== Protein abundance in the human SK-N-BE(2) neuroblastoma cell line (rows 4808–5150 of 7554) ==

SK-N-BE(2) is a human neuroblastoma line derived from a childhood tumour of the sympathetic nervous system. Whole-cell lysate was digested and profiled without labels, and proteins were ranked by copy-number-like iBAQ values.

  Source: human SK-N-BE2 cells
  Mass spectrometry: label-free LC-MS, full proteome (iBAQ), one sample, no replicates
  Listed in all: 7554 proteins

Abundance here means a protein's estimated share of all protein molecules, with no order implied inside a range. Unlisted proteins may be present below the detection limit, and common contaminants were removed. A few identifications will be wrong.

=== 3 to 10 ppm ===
gene	protein
ABCC4	ATP-binding cassette sub-family C member 4
ABR	Active breakpoint cluster region-related protein
ACAD11	Acyl-CoA dehydrogenase family member 11
ACBD5	Acyl-CoA-binding domain-containing protein 5
ADAM17	Disintegrin and metalloproteinase domain-containing protein 17
ADAT1	tRNA-specific adenosine deaminase 1
ADGRL2	Adhesion G protein-coupled receptor L2
ANGEL2	Protein angel homolog 2
AP5Z1	AP-5 complex subunit zeta-1
ARFGEF2	Brefeldin A-inhibited guanine nucleotide-exchange protein 2
ARHGAP35	Rho GTPase-activating protein 35
ARID4B	AT-rich interactive domain-containing protein 4B
ARL10	ADP-ribosylation factor-like protein 10
ARSA	Arylsulfatase A
ASMTL	Probable bifunctional dTTP/UTP pyrophosphatase/methyltransferase protein
ATP2A3	Sarcoplasmic/endoplasmic reticulum calcium ATPase 3
B4GALT3	Beta-1,4-galactosyltransferase 3
BANP	Protein BANP
BCAP29	B-cell receptor-associated protein 29
BCAS3	BCAS3 microtubule associated cell migration factor
BCL2	Apoptosis regulator Bcl-2
BEND3	BEN domain-containing protein 3
BICD1	Protein bicaudal D homolog 1
BLOC1S3	Biogenesis of lysosome-related organelles complex 1 subunit 3
BMS1	Ribosome biogenesis protein BMS1 homolog
BRD7	Bromodomain-containing protein 7
BRMS1L	Breast cancer metastasis-suppressor 1-like protein
C1orf198	Uncharacterized protein C1orf198
CARNMT1	Carnosine N-methyltransferase
CASC3	Protein CASC3
CASP1	Caspase-1
CCDC174	Coiled-coil domain-containing protein 174
CCDC85C	Coiled-coil domain-containing protein 85C
CCNC	Cyclin-C
CCNL1	Cyclin-L1
CDC16	Cell division cycle protein 16 homolog
CDC25C	M-phase inducer phosphatase 3
CDK19	Cyclin-dependent kinase 19
CFAP36	Cilia- and flagella-associated protein 36
CHAC2	Glutathione-specific gamma-glutamylcyclotransferase 2
CHD1	Chromodomain-helicase-DNA-binding protein 1
CHFR	E3 ubiquitin-protein ligase CHFR
CHKA	Choline kinase alpha
CLU	Clusterin
COL6A2	Collagen alpha-2(VI) chain
CRLF3	Cytokine receptor-like factor 3
CRTC3	CREB-regulated transcription coactivator 3
CRYGD	Gamma-crystallin D
CSTF2T	Cleavage stimulation factor subunit 2 tau variant
CYBC1	Cytochrome b-245 chaperone 1
CYBRD1	Plasma membrane ascorbate-dependent reductase CYBRD1
CYTH1	Cytohesin-1
DCAF5	DDB1- and CUL4-associated factor 5
DDB2	DNA damage-binding protein 2
DDHD1	Phospholipase DDHD1
DDHD2	Triacylglycerol hydrolase DDHD2
DENND6A	Protein DENND6A
DGCR8	Microprocessor complex subunit DGCR8
DIAPH2	Protein diaphanous homolog 2
DNAJC5	DnaJ homolog subfamily C member 5
DOCK4	Dedicator of cytokinesis protein 4
DPH2	2-(3-amino-3-carboxypropyl)histidine synthase subunit 2
EGFL7	Epidermal growth factor-like protein 7
ELL	RNA polymerase II elongation factor ELL
ENDOG	Endonuclease G, mitochondrial
ERCC5	DNA excision repair protein ERCC-5
ESF1	ESF1 homolog
ETHE1	Persulfide dioxygenase ETHE1, mitochondrial
EXD2	Exonuclease 3'-5' domain-containing protein 2
EXTL2	Exostosin-like 2
FABP6	Gastrotropin
FAM120B	Constitutive coactivator of peroxisome proliferator-activated receptor gamma
FAM83D	Protein FAM83D
FASTKD2	FAST kinase domain-containing protein 2, mitochondrial
FASTKD3	FAST kinase domain-containing protein 3, mitochondrial
FBXO45	F-box/SPRY domain-containing protein 1
FKBPL	FK506-binding protein-like
FLRT3	Leucine-rich repeat transmembrane protein FLRT3
FNBP1L	Formin-binding protein 1-like
FPGT	Fucose-1-phosphate guanylyltransferase
GAB2	GRB2-associated-binding protein 2
GALK2	N-acetylgalactosamine kinase
GALM	Galactose mutarotase
GATA2	Endothelial transcription factor GATA-2
GCAT	2-amino-3-ketobutyrate coenzyme A ligase, mitochondrial
GDPGP1	GDP-D-glucose phosphorylase 1
GEMIN8	Gem-associated protein 8
GIMAP4	GTPase IMAP family member 4
GLA	Alpha-galactosidase A
GOLGA1	Golgin subfamily A member 1
GOLGA5	Golgin subfamily A member 5
GORASP1	Golgi reassembly-stacking protein 1
GPATCH8	G patch domain-containing protein 8
GPCPD1	Glycerophosphocholine phosphodiesterase GPCPD1
GPR107	Protein GPR107
GPR180	Integral membrane protein GPR180
GRAMD4	GRAM domain-containing protein 4
GSDME	Gasdermin-E
GTF2H2C/GTF2H2	General transcription factor IIH subunit 2-like protein
HAUS1	HAUS augmin-like complex subunit 1
HAX1	HCLS1-associated protein X-1
HDAC7	Histone deacetylase 7
HELZ	Probable helicase with zinc finger domain
HID1	Protein HID1
HMMR	Hyaluronan mediated motility receptor
HNMT	Histamine N-methyltransferase
HOXC10	Homeobox protein Hox-C10
HSPA2	Heat shock-related 70 kDa protein 2
IFT74	Intraflagellar transport protein 74 homolog
INPP5D	Phosphatidylinositol 3,4,5-trisphosphate 5-phosphatase 1
INPP5F	Phosphatidylinositide phosphatase SAC2
INTS14	Integrator complex subunit 14
INTS15	Integrator complex subunit 15
INTS6L	Integrator complex subunit 6-like
IQGAP2	Ras GTPase-activating-like protein IQGAP2
IRAK1	Interleukin-1 receptor-associated kinase 1
IRS2	Insulin receptor substrate 2
ISCA2	Iron-sulfur cluster assembly 2 homolog, mitochondrial
ITFG2	KICSTOR complex protein ITFG2
ITSN2	Intersectin-2
JAM3	Junctional adhesion molecule C
KAT7	Histone acetyltransferase KAT7
KAT8	Histone acetyltransferase KAT8
KATNAL1	Katanin p60 ATPase-containing subunit A-like 1
KDM3A	Lysine-specific demethylase 3A
KHDRBS3	KH domain-containing, RNA-binding, signal transduction-associated protein 3
KIAA0930	Uncharacterized protein KIAA0930
KIF15	Kinesin-like protein KIF15
L3HYPDH	Trans-3-hydroxy-L-proline dehydratase
LANCL2	LanC-like protein 2
LMAN2L	VIP36-like protein
LRP1	Prolow-density lipoprotein receptor-related protein 1
LUZP1	Leucine zipper protein 1
MAML1	Mastermind-like protein 1
MAN1A1	Mannosyl-oligosaccharide 1,2-alpha-mannosidase IA
MAP2K5	Dual specificity mitogen-activated protein kinase kinase 5
MAP3K1	Mitogen-activated protein kinase kinase kinase 1
MBD2	Methyl-CpG-binding domain protein 2
MBOAT7	Membrane-bound acylglycerophosphatidylinositol O-acyltransferase MBOAT7
MCRS1	Microspherule protein 1
MED10	Mediator of RNA polymerase II transcription subunit 10
MED12	Mediator of RNA polymerase II transcription subunit 12
MED14	Mediator of RNA polymerase II transcription subunit 14
MGA	MAX gene-associated protein
MIA2	Melanoma inhibitory activity protein 2
MICAL3	[F-actin]-monooxygenase MICAL3
MITD1	MIT domain-containing protein 1
MKLN1	Muskelin
MKRN3	E3 ubiquitin-protein ligase makorin-3
MRPL30	Large ribosomal subunit protein uL30m
MSL1	Male-specific lethal 1 homolog
MTARC1	Mitochondrial amidoxime-reducing component 1
MTIF3	Translation initiation factor IF-3, mitochondrial
MTLN	Mitoregulin
MTMR1	Phosphatidylinositol-3-phosphate phosphatase MTMR1
MTMR12	Myotubularin-related protein 12
MTNAP1	Mitochondrial nucleoid-associated protein 1
MYCBP2	E3 ubiquitin-protein ligase MYCBP2
MYLK	Myosin light chain kinase, smooth muscle
NAA16	N-alpha-acetyltransferase 16, NatA auxiliary subunit
NAB2	NGFI-A-binding protein 2
NACAD	NAC-alpha domain-containing protein 1
NARF	Nuclear prelamin A recognition factor
NAV1	Neuron navigator 1
NCBP3	Nuclear cap-binding protein subunit 3
NCKAP1L	Nck-associated protein 1-like
NDUFAB1	Acyl carrier protein, mitochondrial
NFX1	Transcriptional repressor NF-X1
NGLY1	Peptide-N(4)-(N-acetyl-beta-glucosaminyl)asparagine amidase
NKAP/NKAPL	NF-kappa-B-activating protein
NKX6-1/NKX6-2	Homeobox protein Nkx-6.1
NMI	N-myc-interactor
NOL11	Nucleolar protein 11
NOL4L	Nucleolar protein 4 like
NRDE2	Nuclear exosome regulator NRDE2
NRM	Nurim
NSMAF	Protein FAN
NSMCE1	Non-structural maintenance of chromosomes element 1 homolog
NSUN4	5-cytosine rRNA methyltransferase NSUN4
OCLN	Occludin
OTUD4	OTU domain-containing protein 4
OVCA2	Esterase OVCA2
OXR1	Oxidation resistance protein 1
PAGR1	PAXIP1-associated glutamate-rich protein 1
PALMD	Palmdelphin
PAPSS2	Bifunctional 3'-phosphoadenosine 5'-phosphosulfate synthase 2
PARG	Poly(ADP-ribose) glycohydrolase
PARP2	Poly [ADP-ribose] polymerase 2
PATZ1	POZ-, AT hook-, and zinc finger-containing protein 1
PBXIP1	Pre-B-cell leukemia transcription factor-interacting protein 1
PDE2A	cGMP-dependent 3',5'-cyclic phosphodiesterase
PEX11B	Peroxisomal membrane protein 11B
PEX3	Peroxisomal biogenesis factor 3
PHACTR4	Phosphatase and actin regulator 4
PHYH	Phytanoyl-CoA dioxygenase, peroxisomal
PI4KB	Phosphatidylinositol 4-kinase beta
PIAS1	E3 SUMO-protein ligase PIAS1
PIK3R1	Phosphatidylinositol 3-kinase regulatory subunit alpha
PITPNC1	Cytoplasmic phosphatidylinositol transfer protein 1
PLCB1	1-phosphatidylinositol 4,5-bisphosphate phosphodiesterase beta-1
PLEKHA1	Pleckstrin homology domain-containing family A member 1
PML	Protein PML
PMS1	PMS1 protein homolog 1
POLR2I	DNA-directed RNA polymerase II subunit RPB9
POM121C/POM121	Nuclear envelope pore membrane protein POM 121C
PPM1H	Protein phosphatase 1H
PRKD2	Serine/threonine-protein kinase D2
PRNP	Major prion protein
PROSER1	Proline and serine-rich protein 1
PRPF18	Pre-mRNA-splicing factor 18
PTOV1	Prostate tumor-overexpressed gene 1 protein
PWWP3A	PWWP domain-containing DNA repair factor 3A
PXK	PX domain-containing protein kinase-like protein
PYROXD1	Pyridine nucleotide-disulfide oxidoreductase domain-containing protein 1
QTRT2	Queuine tRNA-ribosyltransferase accessory subunit 2
R3HDM1	R3H domain-containing protein 1
RAB27A	Ras-related protein Rab-27A
RAB3IL1	Guanine nucleotide exchange factor for Rab-3A
RABGEF1	Rab5 GDP/GTP exchange factor
RALBP1	RalA-binding protein 1
RANBP6	Ran-binding protein 6
RASA3	Ras GTPase-activating protein 3
RBCK1	RanBP-type and C3HC4-type zinc finger-containing protein 1
RBM19	Probable RNA-binding protein 19
RBM20	RNA-binding protein 20
RBM24/RBM38	RNA-binding protein 24
REEP3	Receptor expression-enhancing protein 3
RELL1	RELT-like protein 1
RINT1	RAD50-interacting protein 1
RIPK2	Receptor-interacting serine/threonine-protein kinase 2
RIPOR1	Rho family-interacting cell polarization regulator 1
RMC1	Regulator of MON1-CCZ1 complex
RNF123	E3 ubiquitin-protein ligase RNF123
RNF138	E3 ubiquitin-protein ligase RNF138
RNF220	E3 ubiquitin-protein ligase RNF220
RPF2	Ribosome production factor 2 homolog
RRAS2	Ras-related protein R-Ras2
SAC3D1	SAC3 domain-containing protein 1
SAFB	Scaffold attachment factor B1
SALL2	Sal-like protein 2
SCART1	Scavenger receptor cysteine-rich domain-containing protein SCART1
SELENOO	Protein adenylyltransferase SelO, mitochondrial
SEPTIN1	Septin
SETDB1	Histone-lysine N-methyltransferase SETDB1
SGPP1	Sphingosine-1-phosphate phosphatase 1
SGSH	N-sulphoglucosamine sulphohydrolase
SH2B1	SH2B adapter protein 1
SH2D3A	SH2 domain-containing protein 3A
SIRT6	NAD-dependent protein deacylase sirtuin-6
SLC12A9	Solute carrier family 12 member 9
SLC16A7	Monocarboxylate transporter 2
SLC19A1	Reduced folate transporter
SLC25A44	Solute carrier family 25 member 44
SLC2A1	Solute carrier family 2, facilitated glucose transporter member 1
SLC30A7	Zinc transporter 7
SLC41A3	Solute carrier family 41 member 3
SMAD1	Mothers against decapentaplegic homolog 1
SMCR8	Guanine nucleotide exchange protein SMCR8
SMG1	Serine/threonine-protein kinase SMG1
SMG8	Nonsense-mediated mRNA decay factor SMG8
SNX15	Sorting nexin-15
SP2	Transcription factor Sp2
SPAG5	Sperm-associated antigen 5
SPG7	Mitochondrial inner membrane m-AAA protease component paraplegin
SRBD1	S1 RNA-binding domain-containing protein 1
SSTR2	Somatostatin receptor type 2
ST7	Suppressor of tumorigenicity 7 protein
STK11IP	Serine/threonine-protein kinase 11-interacting protein
STK3	Serine/threonine-protein kinase 3
STX17	Syntaxin-17
STX18	Syntaxin-18
SURF1	Surfeit locus protein 1
SYNE2	Nesprin-2
TAF5	Transcription initiation factor TFIID subunit 5
TAF7	Transcription initiation factor TFIID subunit 7
TAF9	Transcription initiation factor TFIID subunit 9
TAF9B	Transcription initiation factor TFIID subunit 9B
TANC2	Protein TANC2
TAP2	Antigen peptide transporter 2
TAPT1	Transmembrane anterior posterior transformation protein 1 homolog
TARBP1	tRNA (guanosine(18)-2'-O)-methyltransferase TARBP1
TATDN3	Deoxyribonuclease TATDN3
TBC1D2B	TBC1 domain family member 2B
TFAP2C	Transcription factor AP-2 gamma
TFAP2D	Transcription factor AP-2-delta
TFAP4	Transcription factor AP-4
TGFBR1	TGF-beta receptor type-1
THAP12	52 kDa repressor of the inhibitor of the protein kinase
TIMM10B	Mitochondrial import inner membrane translocase subunit Tim10 B
TIMP2	Metalloproteinase inhibitor 2
TMED2	Transmembrane emp24 domain-containing protein 2
TMEM222	Transmembrane protein 222
TMEM68	DGAT1/2-independent enzyme synthesizing storage lipids
TMF1	TATA element modulatory factor
TMLHE	Trimethyllysine dioxygenase, mitochondrial
TNRC6B	Trinucleotide repeat-containing gene 6B protein
TOP3A	DNA topoisomerase 3-alpha
TRAPPC10	Trafficking protein particle complex subunit 10
TRAPPC8	Trafficking protein particle complex subunit 8
TRIM26	Tripartite motif-containing protein 26
TRIP6	Thyroid receptor-interacting protein 6
TRMT13	tRNA:m(4)X modification enzyme TRM13 homolog
TRPV2	Transient receptor potential cation channel subfamily V member 2
TRUB2	Pseudouridylate synthase TRUB2, mitochondrial
TSEN15	tRNA-splicing endonuclease subunit Sen15
TSPYL1	Testis-specific Y-encoded-like protein 1
TTC28	Tetratricopeptide repeat protein 28
TTC38	Tetratricopeptide repeat protein 38
TTK	Dual specificity protein kinase TTK
TTL	Tubulin--tyrosine ligase
TUBGCP6	Gamma-tubulin complex component 6
TUT1	Speckle targeted PIP5K1A-regulated poly(A) polymerase
TXNL4B	Thioredoxin-like protein 4B
TYW1/TYW1B	S-adenosyl-L-methionine-dependent tRNA 4-demethylwyosine synthase TYW1
UBAP1	Ubiquitin-associated protein 1
UBE2J2	Ubiquitin-conjugating enzyme E2 J2
UBE2Q1	Ubiquitin-conjugating enzyme E2 Q1
UBE4B	Ubiquitin conjugation factor E4 B
UCKL1	Uridine-cytidine kinase-like 1
URB2	Unhealthy ribosome biogenesis protein 2 homolog
USP16	Ubiquitin carboxyl-terminal hydrolase 16
USP36	Ubiquitin carboxyl-terminal hydrolase 36
USP48	Ubiquitin carboxyl-terminal hydrolase 48
UTP4	U3 small nucleolar RNA-associated protein 4 homolog
UVRAG	UV radiation resistance-associated gene protein
VIPAS39	Spermatogenesis-defective protein 39 homolog
VPS39	Vam6/Vps39-like protein
WBP4	WW domain-binding protein 4
WDR24	GATOR2 complex protein WDR24
WDR43	WD repeat-containing protein 43
WFS1	Wolframin
YAP1	Transcriptional coactivator YAP1
ZBTB10	Zinc finger and BTB domain-containing protein 10
ZBTB11	Zinc finger and BTB domain-containing protein 11
ZBTB12	Zinc finger and BTB domain-containing protein 12
ZBTB8OS	Protein archease
ZFAND5	AN1-type zinc finger protein 5
ZFP64	Zinc finger protein 64
ZKSCAN1	Zinc finger protein with KRAB and SCAN domains 1
ZKSCAN8	Zinc finger protein with KRAB and SCAN domains 8
ZNF318	Zinc finger protein 318
ZNF512B	Zinc finger protein 512B
ZNF629	Zinc finger protein 629